Drosophila melanogaster LRR, Leucine-rich repeat, isoform F

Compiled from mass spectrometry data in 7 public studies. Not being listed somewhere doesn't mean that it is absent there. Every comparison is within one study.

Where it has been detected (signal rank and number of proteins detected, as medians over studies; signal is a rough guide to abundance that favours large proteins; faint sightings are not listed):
• S2R+ cells	#1400 of 4200 (1 study)
• head	#3300 of 6200 (2 studies, 2700 to 4000)
• prepupa	#3600 of 6900 (1 study)
• larva	#3100 of 5000 (1 study)

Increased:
• POLγ exonuclease-deficient mtDNA mutator vs tamas wild-type control, in fat body of third instar Drosophila melanogaster larvae: 2.1× (n=4)
• P. entomophila infection (6 h) vs uninfected, in dissected guts of adult male Drosophila melanogaster: 1.8× (n=5)
• P. entomophila infection (16 h) vs uninfected, in dissected guts of adult male Drosophila melanogaster: 1.8× (n=5)
• P. entomophila infection (16 h) vs uninfected, in dissected guts of adult female Drosophila melanogaster: 2× (n=5)

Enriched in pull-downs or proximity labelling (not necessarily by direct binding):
• detour:GFP pull-down vs GFP alone, in anti-GFP pull-downs from Drosophila S2 cells vs anti-GFP pull-downs from Drosophila S2 cells expressing GFP: quantified only in detour:GFP (n=3)